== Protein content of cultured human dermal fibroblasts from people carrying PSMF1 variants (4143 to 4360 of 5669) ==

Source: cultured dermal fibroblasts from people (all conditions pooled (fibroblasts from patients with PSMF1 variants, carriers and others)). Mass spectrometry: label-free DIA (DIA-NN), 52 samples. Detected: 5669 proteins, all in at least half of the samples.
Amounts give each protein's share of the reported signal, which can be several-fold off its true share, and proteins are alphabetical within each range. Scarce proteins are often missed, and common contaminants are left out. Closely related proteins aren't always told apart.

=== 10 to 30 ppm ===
Gene,Protein name
ABCA3,Phospholipid-transporting ATPase ABCA3
ABCC3,ATP-binding cassette sub-family C member 3
ABCD1,ATP-binding cassette sub-family D member 1
ACBD6,Acyl-CoA-binding domain-containing protein 6
ACSF2,"Medium-chain acyl-CoA ligase ACSF2, mitochondrial"
ADAM12,Disintegrin and metalloproteinase domain-containing protein 12
ADO,2-aminoethanethiol dioxygenase
AGPAT4,1-acyl-sn-glycerol-3-phosphate acyltransferase delta
AKAP9,A-kinase anchor protein 9
AMZ2,Archaemetzincin-2
APAF1,Apoptotic protease-activating factor 1
ARB2A,Cotranscriptional regulator ARB2A
ARFIP2,Arfaptin-2
ARHGAP28,Rho GTPase-activating protein 28
ARMH3,Armadillo-like helical domain-containing protein 3
ASPA,Aspartoacylase
ATP6V0A2,V-type proton ATPase 116 kDa subunit a 2
BAZ1B,Tyrosine-protein kinase BAZ1B
BIN3,Bridging integrator 3
BIRC6,Dual E2 ubiquitin-conjugating enzyme/E3 ubiquitin-protein ligase BIRC6
BMPER,BMP-binding endothelial regulator protein
BOP1,Ribosome biogenesis protein BOP1
C15orf40,UPF0235 protein C15orf40
C7orf25,UPF0415 protein C7orf25
CAB39L,Calcium-binding protein 39-like
CADM3,Cell adhesion molecule 3
CALCOCO1,Calcium-binding and coiled-coil domain-containing protein 1
CCM2,Cerebral cavernous malformations 2 protein
CDC27,Cell division cycle protein 27 homolog
CDS2,Phosphatidate cytidylyltransferase 2
CFB,Complement factor B
CFDP1,Craniofacial development protein 1
CHM,Rab proteins geranylgeranyltransferase component A 1
CHPF2,Chondroitin sulfate glucuronyltransferase
CLASP2,CLIP-associating protein 2
CLDND1,Claudin domain-containing protein 1
CLPP,"ATP-dependent Clp protease proteolytic subunit, mitochondrial"
COG8,Conserved oligomeric Golgi complex subunit 8
COLEC12,Collectin-12
COX6B1,Cytochrome c oxidase subunit 6B1
CPM,Carboxypeptidase M
CPSF2,Cleavage and polyadenylation specificity factor subunit 2
CRIM1,Cysteine-rich motor neuron 1 protein
CRYBG1,Beta/gamma crystallin domain-containing protein 1
CRYBG3,Very large A-kinase anchor protein
CSTF1,Cleavage stimulation factor subunit 1
CSTF2/CSTF2T,Cleavage stimulation factor subunit 2
CTH,Cystathionine gamma-lyase
CUX1,Homeobox protein cut-like 1
CXCL12,Stromal cell-derived factor 1
CYGB,Cytoglobin
DAB2IP,Disabled homolog 2-interacting protein
DARS2,"Aspartate--tRNA ligase, mitochondrial"
DDX20,Probable ATP-dependent RNA helicase DDX20
DENND4C,DENN domain-containing protein 4C
DGLUCY,"D-glutamate cyclase, mitochondrial"
DIP2A/DIP2C,Disco-interacting protein 2 homolog A
DLG5,Disks large homolog 5
DMXL1,DmX-like protein 1
DPH5,Diphthine methyl ester synthase
EHHADH,Peroxisomal bifunctional enzyme
EMG1,Ribosomal RNA small subunit methyltransferase NEP1
EPG5,Ectopic P granules protein 5 homolog
EPM2A,Laforin
EPM2AIP1,EPM2A-interacting protein 1
ERCC3,General transcription and DNA repair factor IIH helicase/translocase subunit XPB
ERMP1,Endoplasmic reticulum metallopeptidase 1
FAM234A,Protein FAM234A
FGGY,FGGY carbohydrate kinase domain-containing protein
FTSJ1,tRNA (cytidine(32)/guanosine(34)-2'-O)-methyltransferase
GALNT10,Polypeptide N-acetylgalactosaminyltransferase 10
GATAD2A,Transcriptional repressor p66-alpha
GDAP2,Ganglioside-induced differentiation-associated protein 2
GFPT2,Glutamine--fructose-6-phosphate aminotransferase [isomerizing] 2
GHDC,GH3 domain-containing protein
GLT8D2,Glycosyltransferase 8 domain-containing protein 2
GOSR1,Golgi SNAP receptor complex member 1
GRIPAP1,GRIP1-associated protein 1
GTF2F1,General transcription factor IIF subunit 1
H1-2,Histone H1.2
HDAC2,Histone deacetylase 2
HEATR5B,HEAT repeat-containing protein 5B
HEG1,Protein HEG homolog 1
HINT3,Adenosine 5'-monophosphoramidase HINT3
HMGB3,High mobility group protein B3
IER3IP1,Immediate early response 3-interacting protein 1
INHBA,Inhibin beta A chain
ISOC1,Isochorismatase domain-containing protein 1
KATNAL1,Katanin p60 ATPase-containing subunit A-like 1
KBTBD11,Kelch repeat and BTB domain-containing protein 11
KIAA1191,Putative monooxygenase p33MONOX
KIF3A,Kinesin-like protein KIF3A
KLHL22,Kelch-like protein 22
KTI12,Protein KTI12 homolog
LAYN,Layilin
LEMD3,Inner nuclear membrane protein Man1
LGR5,Leucine-rich repeat-containing G-protein coupled receptor 5
LRBA,Lipopolysaccharide-responsive and beige-like anchor protein
LSM1,U6 snRNA-associated Sm-like protein LSm1
LYN,Tyrosine-protein kinase Lyn
LZTS1,Leucine zipper putative tumor suppressor 1
MAN1A1,"Mannosyl-oligosaccharide 1,2-alpha-mannosidase IA"
MAPK7,Mitogen-activated protein kinase 7
MARCHF5,E3 ubiquitin-protein ligase MARCHF5
MASP1,Mannan-binding lectin serine protease 1
MBD2,Methyl-CpG-binding domain protein 2
MBLAC2,Acyl-coenzyme A thioesterase MBLAC2
MCM6,DNA replication licensing factor MCM6
MCM7,DNA replication licensing factor MCM7
ME3,"NADP-dependent malic enzyme, mitochondrial"
MECR,"Enoyl-[acyl-carrier-protein] reductase, mitochondrial"
MELTF,Melanotransferrin
MFAP1,Microfibrillar-associated protein 1
MPDZ,Multiple PDZ domain protein
MRPL10,Large ribosomal subunit protein uL10m
MRPL4,Large ribosomal subunit protein uL4m
MRPL43,Large ribosomal subunit protein mL43
MRPL44,Large ribosomal subunit protein mL44
MRPL55,Large ribosomal subunit protein mL55
MRPS11,Small ribosomal subunit protein uS11m
MRPS18A,Large ribosomal subunit protein mL66
MRPS25,Small ribosomal subunit protein mS25
MRPS5,Small ribosomal subunit protein uS5m
MSH2,DNA mismatch repair protein Msh2
MT-ATP8,ATP synthase F(0) complex subunit 8
MTX3,Metaxin-3
NAALADL2,Inactive N-acetylated-alpha-linked acidic dipeptidase-like protein 2
NBN,Nibrin
NEK6,Serine/threonine-protein kinase Nek6
NENF,Neudesin
NF1,Neurofibromin
NFIC,Nuclear factor 1 C-type
NGLY1,Peptide-N(4)-(N-acetyl-beta-glucosaminyl)asparagine amidase
NIFK,MKI67 FHA domain-interacting nucleolar phosphoprotein
NOB1,RNA-binding protein NOB1
NUDT19,Acyl-coenzyme A diphosphatase NUDT19
OTUD4,OTU domain-containing protein 4
OTUD6B,Deubiquitinase OTUD6B
OXTR,Oxytocin receptor
PAF1,RNA polymerase II-associated factor 1 homolog
PCYOX1L,Prenylcysteine oxidase 1-like
PDS5A,Sister chromatid cohesion protein PDS5 homolog A
PGAP4,GPI-N-acetylgalactosamine transferase PGAP4
PHLDA3,Pleckstrin homology-like domain family A member 3
PID1,"PTB-containing, cubilin and LRP1-interacting protein"
PIK3CA,"Phosphatidylinositol 4,5-bisphosphate 3-kinase catalytic subunit alpha isoform"
PLEKHM2,Pleckstrin homology domain-containing family M member 2
PLRG1,Pleiotropic regulator 1
PNPLA2,Patatin-like phospholipase domain-containing protein 2
POP1,Ribonucleases P/MRP protein subunit POP1
PSD3,PH and SEC7 domain-containing protein 3
PTAR1,Protein prenyltransferase alpha subunit repeat-containing protein 1
PUM1,Pumilio homolog 1
QRICH1,Transcriptional regulator QRICH1
QSOX2,Sulfhydryl oxidase 2
RAB2B,Ras-related protein Rab-2B
RABEP2,Rab GTPase-binding effector protein 2
RABEPK,Rab9 effector protein with kelch motifs
RALGAPB,Ral GTPase-activating protein subunit beta
RARS2,"Probable arginine--tRNA ligase, mitochondrial"
RHOQ,Rho-related GTP-binding protein RhoQ
RMND1,Required for meiotic nuclear division protein 1 homolog
RNF13,E3 ubiquitin-protein ligase RNF13
RNF214,RING finger protein 214
RNF31,E3 ubiquitin-protein ligase RNF31
RRP1,Ribosomal RNA processing protein 1 homolog A
RRP1B,Ribosomal RNA processing protein 1 homolog B
RTF1,RNA polymerase-associated protein RTF1 homolog
SAMD9,Sterile alpha motif domain-containing protein 9
SCLY,Selenocysteine lyase
SIPA1L1,Signal-induced proliferation-associated 1-like protein 1
SMARCB1,SWI/SNF-related matrix-associated actin-dependent regulator of chromatin subfamily B member 1
SMCHD1,Structural maintenance of chromosomes flexible hinge domain-containing protein 1
SMNDC1,Survival of motor neuron-related-splicing factor 30
SMPD4,Sphingomyelin phosphodiesterase 4
SNAPIN,SNARE-associated protein Snapin
SNRNP27,U4/U6.U5 small nuclear ribonucleoprotein 27 kDa protein
SPTLC2,Serine palmitoyltransferase 2
SRXN1,Sulfiredoxin-1
STAG2,Cohesin subunit SA-2
STK4,Serine/threonine-protein kinase 4
SUPT6H,Transcription elongation factor SPT6
SYNE3,Nesprin-3
SYNM,Synemin
TBC1D2,TBC1 domain family member 2A
TCEAL3,Transcription elongation factor A protein-like 3
TEX2,Testis-expressed protein 2
TFCP2,Alpha-globin transcription factor CP2
TGFB1,Transforming growth factor beta-1 proprotein
THOC2,THO complex subunit 2
TMEM259,Membralin
TMEM35B,Transmembrane protein 35B
TMF1,TATA element modulatory factor
TRAPPC8,Trafficking protein particle complex subunit 8
TRAPPC9,Trafficking protein particle complex subunit 9
TRIM2,Tripartite motif-containing protein 2
TRIM32,E3 ubiquitin-protein ligase TRIM32
TRIM38,E3 ubiquitin-protein ligase TRIM38
TRIM4,E3 ubiquitin-protein ligase TRIM4
TRMT11,tRNA (guanine(10)-N(2))-methyltransferase TRMT11
TTC28,Tetratricopeptide repeat protein 28
TTC39B,Tetratricopeptide repeat protein 39B
TUSC2,Tumor suppressor candidate 2
TXNDC15,Thioredoxin domain-containing protein 15
U2SURP,U2 snRNP-associated SURP motif-containing protein
UBE2L6,Ubiquitin/ISG15-conjugating enzyme E2 L6
UBP1,Upstream-binding protein 1
UPF2,Regulator of nonsense transcripts 2
USP25,Ubiquitin carboxyl-terminal hydrolase 25
VEZF1,Vascular endothelial zinc finger 1
WDR54,WD repeat-containing protein 54
WDR7,WD repeat-containing protein 7
WDR91,WD repeat-containing protein 91
ZC3H11A,Zinc finger CCCH domain-containing protein 11A
ZC3H7A,Zinc finger CCCH domain-containing protein 7A
ZER1,Protein zer-1 homolog
ZFAND2B,AN1-type zinc finger protein 2B
ZNF330,Zinc finger protein 330